**LOC542221 – Nitrite/Sulfite reductase ferredoxin-like domain-containing protein, Zea mays**

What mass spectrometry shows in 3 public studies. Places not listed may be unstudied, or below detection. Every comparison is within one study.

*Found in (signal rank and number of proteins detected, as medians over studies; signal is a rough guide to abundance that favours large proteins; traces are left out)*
root (Zea mays with Herbaspirillum seropedicae) [#580 of 1000 (1 study)]
leaf [#760 of 1200 (1 study)]
root [#750 of 1200 (1 study)]